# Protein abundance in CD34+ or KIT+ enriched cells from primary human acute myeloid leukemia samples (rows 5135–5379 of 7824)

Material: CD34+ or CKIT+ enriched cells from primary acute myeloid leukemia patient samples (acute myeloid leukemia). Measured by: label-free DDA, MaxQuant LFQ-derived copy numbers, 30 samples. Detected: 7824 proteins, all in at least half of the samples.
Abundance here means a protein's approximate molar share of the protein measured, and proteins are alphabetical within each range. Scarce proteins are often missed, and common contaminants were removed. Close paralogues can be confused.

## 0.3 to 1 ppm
• ATP-binding cassette sub-family D member 1 (ABCD1)
• Actin-related protein 3B (ACTR3B)
• Actin-related protein 6 (ACTR6)
• Arf-GAP with dual PH domain-containing protein 1 (ADAP1)
• ATPase family gene 2 protein homolog B (AFG2B)
• Guanidino acid hydrolase, mitochondrial (AGMAT)
• A-kinase anchor protein 1, mitochondrial (AKAP1)
• A-kinase anchor protein 9 (AKAP9)
• Alpha-ketoglutarate-dependent dioxygenase alkB homolog 4 (ALKBH4)
• Ankyrin repeat domain-containing protein 27 (ANKRD27)
• AP-5 complex subunit zeta-1 (AP5Z1)
• AT-rich interactive domain-containing protein 4A (ARID4A)
• ADP-ribosylation factor-like protein 15 (ARL15)
• Aryl hydrocarbon receptor nuclear translocator (ARNT)
• Arf-GAP with SH3 domain, ANK repeat and PH domain-containing protein 1 (ASAP1)
• Autophagy-related protein 13 (ATG13)
• Cysteine protease ATG4C (ATG4C)
• Atlastin-1 (ATL1)
• Ataxin-2 (ATXN2)
• Late secretory pathway protein AVL9 homolog (AVL9)
• Transcription regulator protein BACH1 (BACH1)
• Bcl-2-like protein 11 (BCL2L11)
• Nucleosome-remodeling factor subunit BPTF (BPTF)
• B box and SPRY domain-containing protein (BSPRY)
• Uncharacterized protein C1orf122 (C1orf122)
• Uncharacterized protein C3orf38 (C3orf38)
• CDK2-associated and cullin domain-containing protein 1 (CACUL1)
• Caspase recruitment domain-containing protein 16 (CARD16)
• Capping protein, Arp2/3 and myosin-I linker protein 2 (CARMIL2)
• Cyclin-T1 (CCNT1)
• Hematopoietic progenitor cell antigen CD34 (CD34)
• Cell division cycle protein 27 homolog (CDC27)
• Cyclin-dependent kinase 13 (CDK13)
• Cyclin-dependent kinase 4 (CDK4)
• Centrosomal protein of 128 kDa (CEP128)
• Centrosomal protein of 57 kDa (CEP57)
• Ceramide synthase 6 (CERS6)
• Complement factor D (CFD)
• CDGSH iron-sulfur domain-containing protein 3, mitochondrial (CISD3)
• Dual specificity protein kinase CLK3 (CLK3)
• Metal transporter CNNM3 (CNNM3)
• CCR4-NOT transcription complex subunit 8 (CNOT8)
• Centriolin (CNTRL)
• Protein disulfide isomerase CRELD1 (CRELD1)
• Rootletin (CROCC)
• Beta/gamma crystallin domain-containing protein 1 (CRYBG1)
• CTD nuclear envelope phosphatase 1 (CTDNEP1)
• Carboxy-terminal domain RNA polymerase II polypeptide A small phosphatase 1 (CTDSP1)
• Catenin alpha-1 (CTNNA1)
• Pre-mRNA-splicing factor CWC25 homolog (CWC25)
• Cysteine and histidine-rich protein 1 (CYHR1)
• DCN1-like protein 3 (DCUN1D3)
• Triacylglycerol hydrolase DDHD2 (DDHD2)
• DENN domain-containing protein 4C (DENND4C)
• Probable ATP-dependent RNA helicase DHX35 (DHX35)
• Endoribonuclease Dicer (DICER1)
• Disks large homolog 1 (DLG1)
• DnaJ homolog subfamily B member 4 (DNAJB4)
• Dedicator of cytokinesis protein 7 (DOCK7)
• Protein C-mannosyl-transferase DPY19L1 (DPY19L1)
• RNA/RNP complex-1-interacting phosphatase (DUSP11)
• Dual specificity protein phosphatase 15 (DUSP15)
• Dysferlin (DYSF)
• Protein EFR3 homolog A (EFR3A)
• ER membrane protein complex subunit 10 (EMC10)
• Beta-enolase (ENO3)
• GTPase Era, mitochondrial (ERAL1)
• Glutamate-rich protein 1 (ERICH1)
• Protein FAM118B (FAM118B)
• Constitutive coactivator of peroxisome proliferator-activated receptor gamma (FAM120B)
• Protein FAM234A (FAM234A)
• Tumor necrosis factor receptor superfamily member 6 (FAS)
• FAST kinase domain-containing protein 5, mitochondrial (FASTKD5)
• F-box/LRR-repeat protein 12 (FBXL12)
• F-box/SPRY domain-containing protein 1 (FBXO45)
• F-BAR and double SH3 domains protein 1 (FCHSD1)
• F-BAR and double SH3 domains protein 2 (FCHSD2)
• Ficolin-1 (FCN1)
• Protein FosB (FOSB)
• Fucose-1-phosphate guanylyltransferase (FPGT)
• Protein furry homolog-like (FRYL)
• FXYD domain-containing ion transport regulator 5 (FXYD5)
• FYVE and coiled-coil domain-containing protein 1 (FYCO1)
• Galactose mutarotase (GALM)
• Vitamin D-binding protein (GC)
• Germinal center-associated signaling and motility-like protein (GCSAML)
• Zinc finger protein Gfi-1 (GFI1)
• Guanine nucleotide-binding protein subunit beta-like protein 1 (GNB1L)
• Golgin subfamily A member 7B (GOLGA7B)
• G patch domain-containing protein 4 (GPATCH4)
• Gephyrin (GPHN)
• Growth factor receptor-bound protein 10 (GRB10)
• Histone H1.1 (H1-1)
• Very-long-chain (3R)-3-hydroxyacyl-CoA dehydratase 2 (HACD2)
• E3 ubiquitin-protein ligase HECTD1 (HECTD1)
• HMG domain-containing protein 4 (HMGXB4)
• Heat shock 70 kDa protein 4L (HSPA4L)
• Interferon-induced protein with tetratricopeptide repeats 3 (IFIT3)
• Cation-independent mannose-6-phosphate receptor (IGF2R)
• Interleukin-18 receptor 1 (IL18R1)
• Inositol polyphosphate-4-phosphatase type I A (INPP4A)
• Inositol polyphosphate 5-phosphatase K (INPP5K)
• Interferon regulatory factor 8 (IRF8)
• Iron-sulfur cluster assembly 1 homolog, mitochondrial (ISCA1)
• Integral membrane protein 2B (ITM2B)
• Transcription factor Jun (JUN)
• KN motif and ankyrin repeat domain-containing protein 2 (KANK2)
• Histone acetyltransferase KAT5 (KAT5)
• Kinesin-like protein KIF11 (KIF11)
• Kinesin-like protein KIF13B (KIF13B)
• Kinesin-like protein KIF22 (KIF22)
• Keratin, type I cytoskeletal 18 (KRT18)
• Protein lin-52 homolog (LIN52)
• Protein lin-7 homolog A (LIN7A)
• Leucine-rich repeat-containing protein 42 (LRRC42)
• Latent-transforming growth factor beta-binding protein 4 (LTBP4)
• LYR motif-containing protein 1 (LYRM1)
• Alpha-mannosidase 2x (MAN2A2)
• Mitogen-activated protein kinase kinase kinase 20 (MAP3K20)
• Mitogen-activated protein kinase kinase kinase 3 (MAP3K3)
• Mitogen-activated protein kinase kinase kinase kinase 4 (MAP4K4)
• MAP7 domain-containing protein 3 (MAP7D3)
• Mitogen-activated protein kinase 8 (MAPK8)
• Megakaryocyte-associated tyrosine-protein kinase (MATK)
• Methyl-CpG-binding domain protein 4 (MBD4)
• Myelin basic protein (MBP)
• Germinal-center associated nuclear protein (MCM3AP)
• Mediator of RNA polymerase II transcription subunit 14 (MED14)
• Mediator of RNA polymerase II transcription subunit 28 (MED28)
• Mediator of RNA polymerase II transcription subunit 29 (MED29)
• Mediator of RNA polymerase II transcription subunit 7 (MED7)
• Vacuolar fusion protein MON1 homolog B (MON1B)
• Mitochondrial ubiquitin ligase activator of NFKB 1 (MUL1)
• Myoferlin (MYOF)
• NEDD4-binding protein 1 (N4BP1)
• N-alpha-acetyltransferase 30 (NAA30)
• N-alpha-acetyltransferase 35, NatC auxiliary subunit (NAA35)
• Protein NCBP2AS2 (NCBP2AS2)
• Nuclear receptor corepressor 2 (NCOR2)
• Complex I intermediate-associated protein 30, mitochondrial (NDUFAF1)
• Nuclear factor NF-kappa-B p100 subunit (NFKB2)
• NF-kappa-B inhibitor alpha (NFKBIA)
• NF-kappa-B inhibitor epsilon (NFKBIE)
• NF-X1-type zinc finger protein NFXL1 (NFXL1)
• Uncharacterized protein NKAPD1 (NKAPD1)
• Nitric oxide-associated protein 1 (NOA1)
• Oxysterols receptor LXR-beta (NR1H2)
• Nuclear exosome regulator NRDE2 (NRDE2)
• Protein FAN (NSMAF)
• 5'-nucleotidase domain-containing protein 3 (NT5DC3)
• Nucleotide triphosphate diphosphatase NUDT15 (NUDT15)
• 2-oxoglutarate and iron-dependent oxygenase domain-containing protein 2 (OGFOD2)
• Olfactory receptor 5AU1 (OR5AU1)
• Oxysterol-binding protein-related protein 3 (OSBPL3)
• Immunoglobulin alpha-2 heavy chain (P0DOX2)
• PALM2-AKAP2 fusion protein (PALM2AKAP2)
• Beta-parvin (PARVB)
• Pyroglutamyl-peptidase 1 (PGPEP1)
• Phosphatase and actin regulator 2 (PHACTR2)
• PH-interacting protein (PHIP)
• Phospholipase D1 (PLD1)
• Mismatch repair endonuclease PMS2 (PMS2)
• GDP-fucose protein O-fucosyltransferase 2 (POFUT2)
• DNA-directed RNA polymerase III subunit RPC2 (POLR3B)
• Liprin-beta-1 (PPFIBP1)
• 5'-AMP-activated protein kinase subunit beta-2 (PRKAB2)
• Proteasome activator complex subunit 4 (PSME4)
• Peptidyl-tRNA hydrolase (PTRH1)
• Sulfhydryl oxidase 1 (QSOX1)
• Ras-related protein Rab-2B (RAB2B)
• Cell cycle checkpoint protein RAD17 (RAD17)
• RAF proto-oncogene serine/threonine-protein kinase (RAF1)
• Ral GTPase-activating protein subunit alpha-2 (RALGAPA2)
• Ras-associated and pleckstrin homology domains-containing protein 1 (RAPH1)
• RAS guanyl-releasing protein 4 (RASGRP4)
• Ribonucleoprotein PTB-binding 2 (RAVER2)
• Ribosomal biogenesis factor (RBIS)
• RalBP1-associated Eps domain-containing protein 2 (REPS2)
• Ras-related and estrogen-regulated growth inhibitor (RERG)
• Ras and Rab interactor-like protein (RINL)
• E3 ubiquitin-protein ligase RNF169 (RNF169)
• Protein rogdi homolog (ROGDI)
• Putative RNA polymerase II subunit B1 CTD phosphatase RPAP2 (RPAP2)
• Ras-related GTP-binding protein A (RRAGA)
• Ras-responsive element-binding protein 1 (RREB1)
• Syntenin-1 (SDCBP)
• NAD-dependent protein deacetylase sirtuin-1 (SIRT1)
• Zinc transporter 6 (SLC30A6)
• Solute carrier family 35 member E1 (SLC35E1)
• Glucose-6-phosphate exchanger SLC37A4 (SLC37A4)
• Zinc transporter SLC39A7 (SLC39A7)
• Choline transporter-like protein 1 (SLC44A1)
• Sorting nexin-8 (SNX8)
• Vinexin (SORBS3)
• Protein SREK1IP1 (SREK1IP1)
• Signal-transducing adaptor protein 1 (STAP1)
• StAR-related lipid transfer protein 7, mitochondrial (STARD7)
• TRAF family member-associated NF-kappa-B activator (TANK)
• TBC1 domain family member 17 (TBC1D17)
• TBC1 domain family member 2A (TBC1D2)
• Transcription factor 12 (TCF12)
• Transcription factor AP-4 (TFAP4)
• TCF3 fusion partner (TFPT)
• Acyl-coenzyme A thioesterase THEM4 (THEM4)
• Transmembrane protein 209 (TMEM209)
• Transmembrane protein 245 (TMEM245)
• Trimeric intracellular cation channel type B (TMEM38B)
• Transmembrane protein 50A (TMEM50A)
• Transmembrane protein 69 (TMEM69)
• TNFAIP3-interacting protein 2 (TNIP2)
• Protein-tyrosine sulfotransferase 2 (TPST2)
• Trafficking protein particle complex subunit 10 (TRAPPC10)
• Trafficking protein particle complex subunit 6A (TRAPPC6A)
• E3 ubiquitin-protein ligase TRIM11 (TRIM11)
• Zinc finger protein RFP (TRIM27)
• Thyroid receptor-interacting protein 6 (TRIP6)
• Tuberin (TSC2)
• tRNA-splicing endonuclease subunit Sen54 (TSEN54)
• Testis-specific Y-encoded protein 8 (TSPY8)
• Transcription termination factor 2 (TTF2)
• Thioredoxin-like protein 4B (TXNL4B)
• Thioredoxin reductase 3 (TXNRD3)
• Ubiquitin-like protein 3 (UBL3)
• Uracil phosphoribosyltransferase homolog (UPRT)
• Ubiquitin carboxyl-terminal hydrolase 36 (USP36)
• Valine--tRNA ligase, mitochondrial (VARS2)
• Vacuolar protein sorting-associated protein 41 homolog (VPS41)
• von Willebrand factor A domain-containing protein 5A (VWA5A)
• WD repeat domain phosphoinositide-interacting protein 4 (WDR45)
• E3 ubiquitin-protein ligase XIAP (XIAP)
• DNA repair protein complementing XP-A cells (XPA)
• Exportin-6 (XPO6)
• YY1-associated factor 2 (YAF2)
• Carbohydrate deacetylase (YDJC)
• YTH domain-containing family protein 1 (YTHDF1)
• Zinc finger and BTB domain-containing protein 7A (ZBTB7A)
• Zinc finger CCCH domain-containing protein 7A (ZC3H7A)
• Zinc finger FYVE domain-containing protein 1 (ZFYVE1)
• Zinc finger protein with KRAB and SCAN domains 8 (ZKSCAN8)
• Zinc finger MYND domain-containing protein 11 (ZMYND11)
• Zinc finger protein 330 (ZNF330)
• Zinc finger protein 414 (ZNF414)
• Zinc finger protein 687 (ZNF687)
• Zinc finger protein 740 (ZNF740)
• Zinc-regulated GTPase metalloprotein activator 1B (ZNG1B)